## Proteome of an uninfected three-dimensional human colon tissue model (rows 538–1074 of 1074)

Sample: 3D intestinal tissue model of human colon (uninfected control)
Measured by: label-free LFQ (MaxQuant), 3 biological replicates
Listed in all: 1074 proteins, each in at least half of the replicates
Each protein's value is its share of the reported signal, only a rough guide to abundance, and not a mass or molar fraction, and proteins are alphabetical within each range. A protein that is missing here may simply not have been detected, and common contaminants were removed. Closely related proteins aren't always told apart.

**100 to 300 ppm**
ACAT1
ACO1
ACTR2
ADK
AKR1A1
AKR1B1
ALDH7A1
ALYREF
ANXA13
AOC1
APRT
ARPC2
ARPC4
ATP1B1
ATP6V1A
ATP6V1B2/ATP6V1B1
ATRN
BLMH
BPNT1
BSG
CALML4
CDH5
CDHR2
CDK1
CFD
CHMP1A
CHORDC1
CLIC4
COL5A1
COPB1
COPG1
CP
CS
CSNK2A3/CSNK2A1
CSRP1
CTSH
CUTA
CYCS
DARS1
DAZAP1
DBNL
DDAH1
DDAH2
DHX15
DIAPH1
DNASE1
DYNLL1
EHD4
EIF2S3/EIF2S3B
EIF3A
EIF3I
ENO2
EPPK1
ESD
ETFA
ETFB
F11R
FABP5/FABP5P3
FARSA
FBXO2
FH
FMOD
FOLR1
FUBP1
FUCA1
FUCA2
G3BP1
G6PD
GART
GDF15
GGT1/GGT3P/GGT2P
GLB1
GLG1
GMPS
GNG5
GOT2
GRN
GSTA1/GSTA2
H1-0
HGFAC
HNRNPF
HNRNPH3
IGF2
IGFBP4
ILF2
IPO5
IPO7
ITGA2
KHDRBS1
KHSRP
KIF5B
KLK6
KRAS/NRAS
KRT20
LAMB1
LAMC2
LAMP1
LGALS4
LMNB1
MFGE8
MUC2
NAGA
NAGLU
NAMPT
NAP1L1
NAP1L4
NASP
NAXE
NEDD8
NSFL1C
NUTF2
OAT
OTUB1
PAFAH1B1
PAFAH1B2
PARP1
PCBP2
PDLIM5
PDZK1/PDZK1P1
PFDN2
PFKL
PGLS
PHB2
PITPNB
PLIN3
PLOD2
PNPO
PPP2CA/PPP2CB
PRKAR2A
PRKDC
PROM1
PSMB3
PSMC3
PSMC4
PSMD7
PTGR1
PTMS
QPCT
RAB5C
RAB7A
RALB
RARS1
RNASE4
RNH1
RPL12
RPL13A
RPL23
RPL23A
RPL27A
RPL35
RPN1
RPRD1B
RPS10
RPS14
RPS19
RPS21
RPS23
RPS27L/RPS27
RRBP1
RTCB
RUVBL1
SARG
SCRN1
SDCBP
SEC23A
SEPTIN11
SEPTIN2
SEPTIN9
SIRPA/SIRPB1
SKP1
SLC3A2
SMS
SND1
SNRPD1
SNRPD3
SNRPN/SNRPB
SORL1
SPARC
SRSF3
ST13/ST13P4/ST13P5
STARD10
STK26
SULT1A4/SULT1A3
SUMF2
SYNCRIP
TBCB
TFF1
THBS4
TOP1
TSN
TSPAN8
TUBB2B
TUFM
UGDH
USP14
USP5
VDAC2
WARS1
XPNPEP2

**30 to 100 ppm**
ABCE1
ABHD14B
ACAA2
ACE
ACOT1/ACOT2
ACOT7
ACSF2
ACSL4
ACSL5
ACTR1A
ADAM9
ADGRG6
ADH5
ADSL
AIMP1
AKR1C2
AKR7A2
ALDH9A1
ALPP
AP2M1
APEH
AREG
ARSA
ASNS
ASS1
ATOX1
ATP1B3
ATP6AP2
AZGP1
B4GAT1
BANF1
BCAP31
BLVRA
BROX
C1QTNF3
CAB39
CAD
CALU
CAMK2D
CAPNS1
CAPRIN1
CAPZA2
CARHSP1
CCL15
CD2AP
CD44
CD58
CDA
CDC37
CDH13
CDV3
CES1
CHMP2B
CHMP5
CLTB
CLU
CNDP2
COL2A1
COPB2
COPE
COPZ1
CPD
CPPED1
CPVL
CRIP1
CRK
CSNK2B
CTPS1
DBN1
DDB1
DDR1
DDX1
DDX17
DDX21
DDX3X/DDX3Y
DDX6
DNAJC5
DNM2
DNPEP
DNPH1
DPY30
DSC2
DSG2
DYNLRB1/DYNLRB2
EFEMP1
EFNB1
EFTUD2
EGFR
EIF1/EIF1B
EIF2A
EIF2S1
EIF3B
EIF4G1
EIF5
ELOC
ENTPD8
ETF1
FARSB
FSCN1
GALE
GALK1
GALM
GCHFR
GDI1
GGH
GIPC2
GLA
GLRX3
GMDS
GNA13
GNAI3
GNPNAT1
GRB2
GSPT1/GSPT2
H2AZ2/H2AZ1
HADHA
HAGH
HAVCR1
HEBP1
HGD
HKDC1
HLA-C
HMGB3
HMGCS1
HPRT1
HSPH1
HYOU1
IARS1
IL1RAP
IMPDH2
IST1
ITPA
JAG1
JPT1
JPT2
LACTB2
LAMC1
LAP3
LDLR
LMAN1
LMAN2
LMO7
LOX
LTA4H
MAN1A1
MAN2B1
MAPK1
MARS1
MAT2A
MAT2B
MATR3
MGAM2
MPI
MT1E/MT1L/MT1B/…
MTTP
MUC17
MYL12A/MYL12B
NACA/NACA4P
NANS
NARS1
NCSTN
NDNF
NIBAN2
NIT2
NRBP1
NRCAM
NUDT5
OCLN
PACSIN2
PAFAH1B3
PAK1
PAK2
PARD6B
PCSK9
PDCD5
PFDN4
PFN2
PGM3
PGP
PHPT1
PLA2G15
PLAUR
PLB1
PLBD2
PLOD3
PLTP
POLR2H
POR
PPM1G
PPP2R2A/PPP2R2D
PRCP
PRDX4
PRKACA
PRMT1
PRPF19
PRPS1/PRPS2/PRPS1L1
PSAT1
PSMB4
PSMB7
PSMC1
PSMC2
PSMC6
PSMD11
PSMD14
PSMD3
PSPC1
PTPRK
PUF60
PYGB
RAB6A/RAB6B
RACGAP1
RBBP7
RBMX/RBMXL1
RCC1
RCC2
RCN1
RPA1
RPA3
RPL18A
RPL24
RPL28
RPL38
RRAS
RUVBL2
S100A13
S100A4
SAR1A
SDC4
SDHA
SDHB
SEC13
SEC22B
SEC31A
SERPINE1
SF3A1
SF3B3
SH3BGRL
SHMT1
SHMT2
SI
SMIM24
SMPDL3B
SNAP23
SNRNP200
SNRPF
SORD
SORT1
SPON1
SPR
SRC
SRP9
SRSF1
ST14
STAMBP
STC2
STK24
STRAP
STX3
SUGT1
TARS1
TCN2
TES
TFF2
TFG
TGM2
TGOLN2
TINAGL1
TMOD3
TPD52
TRMT112
TSPAN1
TST
TWF1
TXNDC17
UFM1
UGGT1
UPB1
UQCRC1
UQCRC2
USO1
VAPA
VAPB
VARS1
VPS29
VPS4B
XPNPEP1
YARS1
YBX1/YBX3

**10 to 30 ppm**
AGL
ANXA1
AP1G1
ARPC5
ATP5F1C
BTD
CD14
CDH6
COL6A2
CPNE1
CPQ
CRKL
DDX46
FBLN1
HPN
IDE
IPO4
IPO9
ISOC1
LMNB2
LPP
MCTS1
MTAP
MYO1E
OGN
PALS1
PCYT2
PFDN5
PPAT
PRPF8
PSMG2
PTK7
PUDP
RAE1
REG4
RO60
RPL37A
SAE1
SARNP
SEMA4B
SF1
SQSTM1
STAU1
TJP1
TRIM25
UBE2K
UFC1
XPO5

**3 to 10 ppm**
ARHGEF16
LAMB3